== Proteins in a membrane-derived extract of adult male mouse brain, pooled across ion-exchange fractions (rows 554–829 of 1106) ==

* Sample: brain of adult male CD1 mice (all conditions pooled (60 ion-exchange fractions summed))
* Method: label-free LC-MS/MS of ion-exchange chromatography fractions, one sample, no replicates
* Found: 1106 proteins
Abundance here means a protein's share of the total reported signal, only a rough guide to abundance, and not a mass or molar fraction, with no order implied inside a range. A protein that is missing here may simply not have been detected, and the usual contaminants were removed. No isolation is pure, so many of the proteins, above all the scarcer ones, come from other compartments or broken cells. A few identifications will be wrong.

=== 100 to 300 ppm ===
* Acss1 [Q99NB1] — usual location: mitochondrion
* Acyp1 [P56376]
* Adap1 [E9PY16]
* Anp32a/Anp32c/Anp32b [O35381] — usual location: nucleus and cytoplasm
* Arpc5 [Q9CPW4] — usual location: cytoplasm and cytoskeleton
* Atp5pd [Q9DCX2] — usual location: mitochondrion
* Atp6v1d [P57746] — usual location: membrane and cytoplasmic vesicle
* Atp6v1f [Q9D1K2] — usual location: cytoplasmic vesicle and secretory vesicle
* Bcas1 [Q80YN3] — usual location: cytoplasm
* Bcat1 [P24288] — usual location: cytoplasm
* Ca1 [P13634] — usual location: cytoplasm
* Cct4 [P80315] — usual location: cytoplasm and melanosome
* Clybl [Q8R4N0] — usual location: mitochondrion
* Cox7a2 [P48771] — usual location: mitochondrion
* Crat [P47934] — usual location: endoplasmic reticulum and peroxisome
* Dctn2 [Q99KJ8] — usual location: cytoplasm and cytoskeleton
* Ddx6 [P54823] — usual location: cytoplasm and p-body
* Dtd1 [Q9DD18] — usual location: nucleus and cytoplasm
* Dync1i1 [O88485] — usual location: cytoplasm and chromosome
* Eef1g [Q9D8N0]
* Eloc [P83940] — usual location: nucleus
* Ensa [P60840] — usual location: cytoplasm
* Ethe1 [Q9DCM0] — usual location: cytoplasm and nucleus
* Fahd1 [Q8R0F8] — usual location: mitochondrion and cytoplasm
* Fn3krp [Q8K274]
* Gaa [P70699] — usual location: lysosome
* Gabarapl2 [P60521] — usual location: cytoplasmic vesicle and autophagosome
* Gatd3 [Q9D172] — usual location: mitochondrion
* Gnb1 [P62874]
* Hars1 [Q61035] — usual location: cytoplasm
* Hdhd3 [Q9CYW4]
* Inpp1 [P49442]
* Lancl1 [O89112] — usual location: cytoplasm and cell membrane
* Lrrc57 [Q9D1G5] — usual location: membrane
* Manf [Q9CXI5] — usual location: secreted and endoplasmic reticulum
* Mapk3 [Q63844] — usual location: cytoplasm and nucleus
* Me2 [Q99KE1] — usual location: mitochondrion
* Mmut [P16332] — usual location: mitochondrion and cytoplasm
* Napa [Q9DB05] — usual location: cell membrane
* Nmt1 [O70310] — usual location: cytoplasm and cytosol
* Pabpc1 [P29341] — usual location: cytoplasm and stress granule
* Pcp2 [P12660]
* Pdap1 [Q3UHX2]
* Pip4k2a [O70172] — usual location: cell membrane and nucleus
* Pnpo [Q91XF0]
* Ppp1r2 [Q9DCL8]
* Psmb3 [Q9R1P1] — usual location: cytoplasm and nucleus
* Ptgr3 [Q8BGC4] — usual location: peroxisome
* Ptpn11 [P35235] — usual location: cytoplasm
* Q91V76 – Ester hydrolase C11orf54 homolog — usual location: nucleus and cytoplasm
* Rap1gds1 [E9Q912] — usual location: cytoplasm and cytosol
* Sec23a [Q01405] — usual location: cytoplasmic vesicle and copii-coated vesicle membrane
* Sec24c [G3X972]
* Set [Q9EQU5] — usual location: cytoplasm and cytosol
* Syncrip [Q7TMK9] — usual location: nucleus and nucleoplasm
* Tbca [P48428] — usual location: cytoplasm and cytoskeleton
* Tpp2 [Q64514] — usual location: cytoplasm and nucleus
* Tuba1c/Tuba1a/Tuba1b/… [P68373] — usual location: cytoplasm and cytoskeleton
* Vps35 [Q9EQH3] — usual location: cytoplasm and membrane

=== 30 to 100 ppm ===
* Abhd10 [Q6PE15] — usual location: mitochondrion
* Abi2 [P62484] — usual location: cell projection and lamellipodium
* Acadl [P51174] — usual location: mitochondrion
* Acadm [P45952] — usual location: mitochondrion
* Actn1 [Q7TPR4] — usual location: cytoplasm and cytoskeleton
* Acyp2 [P56375]
* Add1 [Q9QYC0] — usual location: cytoplasm and cytoskeleton
* Adh5 [P28474] — usual location: cytoplasm
* Adsl [P54822]
* Adss1 [P28650] — usual location: cytoplasm and membrane
* Adss2 [P46664] — usual location: cytoplasm and mitochondrion
* Akr1b10 [S4R2G9]
* Alad [P10518] — usual location: cytoplasm and cytosol
* Ank2 [Q8C8R3] — usual location: cytoplasm and cytoskeleton
* Anxa3 [O35639]
* Apex1 [P28352] — usual location: nucleus and nucleolus
* App [P12023] — usual location: cell membrane and membrane
* Appl1 [Q8K3H0] — usual location: early endosome membrane and nucleus
* Armt1 [A6H630]
* Arpc5l [Q9D898] — usual location: cytoplasm and cytoskeleton
* Arrb1 [Q8BWG8] — usual location: cytoplasm and nucleus
* Atp6v1g1 [Q9CR51] — usual location: apical cell membrane
* Bcat2 [O35855] — usual location: mitochondrion
* Blvrb [Q923D2] — usual location: cytoplasm
* Bola2 [Q8BGS2] — usual location: cytoplasm and nucleus
* Bphl [Q8R164] — usual location: mitochondrion
* Capns1 [O88456] — usual location: cytoplasm and cell membrane
* Cdv3 [Q4VAA2] — usual location: cytoplasm
* Chchd2 [Q9D1L0] — usual location: nucleus and mitochondrion
* Chgb [P16014] — usual location: secreted
* Chid1 [Q922Q9] — usual location: secreted and lysosome
* Clpb [Q60649] — usual location: mitochondrion
* Clpp [O88696] — usual location: mitochondrion
* Cmbl [Q8R1G2] — usual location: cytoplasm and cytosol
* Cnpy2 [Q9QXT0] — usual location: endoplasmic reticulum
* Coro1c [Q9WUM4] — usual location: cell membrane and cell projection
* Coro7 [Q9D2V7] — usual location: Golgi and cytoplasmic vesicle
* Cox4i1 [P19783] — usual location: mitochondrion
* Cpne2 [P59108] — usual location: cytoplasm and nucleus
* Cryzl2 [Q3UNZ8]
* Cstb [Q62426] — usual location: cytoplasm
* Dcps [Q9DAR7] — usual location: cytoplasm and nucleus
* Dctn1 [O08788] — usual location: cytoplasm and cytoskeleton
* Dguok [Q9QX60] — usual location: mitochondrion and cytoplasm
* Dhrs4 [Q99LB2] — usual location: peroxisome
* Dlg4 [Q62108] — usual location: cell membrane and postsynaptic density
* Dnajc6/Gak [Q80TZ3] — usual location: cytoplasmic vesicle and clathrin-coated vesicle
* Dpp3 [Q99KK7] — usual location: cytoplasm and cytosol
* Dynlrb1 [P62627] — usual location: cytoplasm and cytoskeleton
* Efhd2 [Q9D8Y0] — usual location: membrane raft
* Eif1ax/Eif1a [Q8BMJ3] — usual location: cytoplasm
* Eif2s1 [Q6ZWX6] — usual location: cytoplasm and stress granule
* Eif4a1 [P60843] — usual location: cytoplasm and perinuclear region
* Eif5 [P59325] — usual location: cytoplasm
* Ermn [Q5EBJ4] — usual location: cytoplasm and cytoskeleton
* Ero1a [Q8R180] — usual location: endoplasmic reticulum and Golgi
* Etf1 [Q8BWY3] — usual location: cytoplasm
* Ezr [P26040] — usual location: apical cell membrane and cell projection
* Fam136a [Q9CR98]
* Fkbp3 [Q62446] — usual location: nucleus
* Gad1/Gad2 [P48318]
* Gas7 [Q60780] — usual location: cytoplasm
* Gcsh [Q91WK5] — usual location: mitochondrion
* Gfm1 [Q8K0D5] — usual location: mitochondrion
* Glrx [Q9QUH0] — usual location: cytoplasm
* Glrx3 [Q9CQM9] — usual location: cytoplasm and cytosol
* Glrx5 [Q80Y14] — usual location: mitochondrion
* Gmppb [Q8BTZ7] — usual location: cytoplasm
* Gpt [Q8QZR5] — usual location: cytoplasm
* Gpx1 [P11352] — usual location: cytoplasm and mitochondrion
* Grk2/Grk3 [Q99MK8] — usual location: cytoplasm and cell membrane
* Grpel1 [Q99LP6] — usual location: mitochondrion
* Gsk3a [Q2NL51]
* Gsn [P13020] — usual location: cytoplasm and cytoskeleton
* Gss [P51855]
* Gstk1 [Q9DCM2] — usual location: mitochondrion
* Gstm7/Gstm2 [Q80W21] — usual location: cytoplasm
* Guk1 [Q64520] — usual location: photoreceptor inner segment and cytoplasm
* Hdgf [P51859] — usual location: nucleus and cytoplasm
* Hexb [P20060] — usual location: lysosome and cytoplasmic vesicle
* Hint2 [Q9D0S9] — usual location: mitochondrion
* Hmgcl [P38060] — usual location: mitochondrion and peroxisome
* Hnrnpa2b1 [O88569] — usual location: nucleus and nucleoplasm
* Hnrnpab [Q99020] — usual location: nucleus and cytoplasm
* Hpx [Q91X72] — usual location: secreted
* Hsd17b10 [O08756] — usual location: mitochondrion
* Hsd17b8 [P50171] — usual location: mitochondrion
* Hsdl2 [Q2TPA8] — usual location: peroxisome and mitochondrion
* Iars2 [Q8BIJ6] — usual location: mitochondrion
* Idi1 [P58044] — usual location: peroxisome
* Isoc1 [Q91V64]
* Kars1 [Q99MN1] — usual location: cytoplasm and cytosol
* Kctd12 [Q6WVG3] — usual location: presynaptic cell membrane and postsynaptic cell membrane
* Kgd4 [Q9CQX8] — usual location: mitochondrion
* Lancl2 [Q9JJK2] — usual location: nucleus and cytoplasm
* Lgals1 [P16045] — usual location: secreted and extracellular space
* Lgi1 [Q9JIA1] — usual location: secreted and synapse
* Lrpap1 [P55302] — usual location: rough endoplasmic reticulum lumen and endoplasmic reticulum
* Lrrc47 [Q505F5]
* Lypla1 [P97823] — usual location: cytoplasm and cell membrane
* Macrod1 [Q922B1] — usual location: nucleus
* Mcee [Q9D1I5] — usual location: mitochondrion
* Mdp1 [Q9D967]
* Metap2 [O08663] — usual location: cytoplasm
* Mrpl12 [Q9DB15] — usual location: mitochondrion
* Mtatp8 [P03930] — usual location: mitochondrion
* Mydgf [Q9CPT4] — usual location: secreted and endoplasmic reticulum
* Myl6/Myl6b [Q60605]
* Naca [Q60817] — usual location: cytoplasm and nucleus
* Nadk2 [Q8C5H8] — usual location: mitochondrion
* Nap1l1 [P28656] — usual location: nucleus and cytoplasm
* Ncam1 [P13595] — usual location: cell membrane
* Nckap1 [P28660] — usual location: cell membrane and cell projection
* Ndufa6 [Q9CQZ5] — usual location: mitochondrion
* Ndufv3 [Q8BK30] — usual location: mitochondrion
* Nfasc [Q810U3] — usual location: cell membrane
* Nfu1 [Q9QZ23] — usual location: mitochondrion and cytoplasm
* Nif3l1 [Q9EQ80] — usual location: cytoplasm and nucleus
* Nipsnap3b [Q9CQE1] — usual location: cytoplasm and cytosol
* Npm1 [Q61937] — usual location: nucleus and nucleolus
* Nsf [P46460] — usual location: cytoplasm
* Nt5c [Q9JM14] — usual location: cytoplasm
* Nudt2 [P56380]
* Osbpl1a [Q91XL9] — usual location: late endosome
* Oxr1 [Q4KMM3] — usual location: mitochondrion and nucleus
* Pdcd5 [P56812]
* Pfkl [P12382] — usual location: cytoplasm
* Pgm2 [Q7TSV4] — usual location: cytoplasm and cytosol
* Pgp [Q8CHP8]
* Picalm [Q7M6Y3] — usual location: cell membrane and membrane
* Pip4k2b [Q80XI4] — usual location: endoplasmic reticulum and cell membrane
* Pitrm1 [Q8K411] — usual location: mitochondrion
* Pkia [P63248]
* Plcb4 [V9GXQ9]
* Plcd1 [Q8R3B1]
* Plpbp [Q9Z2Y8]
* Pnp [P23492] — usual location: cytoplasm
* Pnpt1 [Q8K1R3] — usual location: cytoplasm and mitochondrion
* Ppa1 [Q9D819] — usual location: cytoplasm
* Ppme1 [Q8BVQ5]
* Ppp1cb [P62141] — usual location: cytoplasm and nucleus
* Ppp1r14a [Q91VC7] — usual location: cytoplasm
* Ppp2r2a [Q6P1F6]
* Prep [Q9QUR6] — usual location: cytoplasm
* Prepl [Q8C167] — usual location: cytoplasm and cytosol
* Prkaca [P05132] — usual location: cytoplasm and cell membrane
* Prpsap2 [Q8R574]
* Psph [Q99LS3] — usual location: cytoplasm and cytosol
* Purb [O35295] — usual location: nucleus
* Pygb [Q8CI94]
* Pzp [Q61838] — usual location: secreted
* Rbbp9 [O88851]
* Rbp1 [Q00915] — usual location: cytoplasm and lipid droplet
* Rgs7 [O54829] — usual location: cytoplasm and cytosol
* Rpl11 [Q9CXW4] — usual location: nucleus and nucleolus
* Rpl23a [P62751] — usual location: cytoplasm and nucleus
* Rpl26 [P61255] — usual location: cytoplasm
* Rpl5 [P47962] — usual location: cytoplasm and nucleus
* Rpl6 [P47911] — usual location: cytoplasm and cytosol
* Rpl8 [P62918] — usual location: cytoplasm
* Rps14 [P62264] — usual location: cytoplasm and nucleus
* Rps19 [Q9CZX8] — usual location: cytoplasm and nucleus
* Rps20 [P60867] — usual location: cytoplasm
* Rps23 [P62267] — usual location: cytoplasm and cytosol
* Rps28 [P62858] — usual location: cytoplasm and cytosol
* Rps3 [P62908] — usual location: cytoplasm and nucleus
* Rps6 [P62754] — usual location: cytoplasm and nucleus
* Rtn4 [Q99P72] — usual location: endoplasmic reticulum and cell membrane
* S100a13 [P97352] — usual location: cytoplasm and secreted
* Scg2 [Q03517] — usual location: secreted
* Scrn2 [Q8VCA8]
* Scrn3 [Q3TMH2]
* Septin6 [Q9R1T4] — usual location: cytoplasm and cytoskeleton
* Serpina1b [P22599] — usual location: secreted
* Serpinb6 [Q60854] — usual location: cytoplasm
* Sgip1 [Q8VD37] — usual location: membrane and clathrin-coated pit
* Sirpa [P97797] — usual location: membrane
* Sncg [Q9Z0F7] — usual location: cytoplasm and perinuclear region
* Snta1 [Q61234] — usual location: cell membrane and sarcolemma
* Snx2 [Q9CWK8] — usual location: early endosome membrane and cell projection
* Snx3 [O70492] — usual location: early endosome and cytoplasmic vesicle
* Sparcl1 [P70663] — usual location: secreted and extracellular space
* Spryd4 [Q91WK1]
* Sri [Q6P069] — usual location: cytoplasm and sarcoplasmic reticulum membrane
* Srm [Q64674]
* St13 [Q99L47] — usual location: cytoplasm
* Stxbp3 [Q60770] — usual location: cytoplasm and cytosol
* Sub1 [P11031] — usual location: nucleus
* Suclg2 [Q9Z2I8] — usual location: mitochondrion
* Sugt1 [Q9CX34] — usual location: cytoplasm and nucleus
* Tbcb [Q9D1E6] — usual location: cytoplasm and cytoskeleton
* Tfg [Q9Z1A1]
* Them4 [Q3UUI3] — usual location: cell membrane and cell projection
* Timm10b [Q9WV96] — usual location: mitochondrion
* Tprg1l [Q9DBS2] — usual location: cytoplasmic vesicle and secretory vesicle
* Tsfm [Q9CZR8] — usual location: mitochondrion
* Ttc38 [A3KMP2]
* Twf1 [Q91YR1] — usual location: cytoplasm and cytoskeleton
* Txn2 [P97493] — usual location: mitochondrion
* Txndc12 [Q9CQU0] — usual location: endoplasmic reticulum
* Txndc17 [Q9CQM5] — usual location: cytoplasm
* Txndc5 [Q91W90] — usual location: endoplasmic reticulum
* Txnrd1 [Q9JMH6] — usual location: cytoplasm
* Txnrd2 [Q9JLT4] — usual location: mitochondrion
* Ube2i [P63280] — usual location: nucleus and cytoplasm
* Ube2k [P61087] — usual location: cytoplasm
* Ube2v1 [Q9CZY3] — usual location: nucleus
* Ubxn6 [Q99PL6] — usual location: cytoplasm and cytosol
* Uchl3/Uchl4 [Q9JKB1] — usual location: cytoplasm
* Ufm1 [P61961] — usual location: nucleus and cytoplasm
* Vapb [Q9QY76] — usual location: endoplasmic reticulum
* Vdac1 [Q60932] — usual location: mitochondrion and cell membrane
* Vgf [Q0VGU4] — usual location: secreted and cytoplasmic vesicle
* Vps26b [Q8C0E2] — usual location: cytoplasm and membrane
* Vsnl1 [P62761]
* Wasf3 [Q8VHI6] — usual location: cytoplasm and cytoskeleton
* Wasl [Q91YD9] — usual location: cytoplasm and cytoskeleton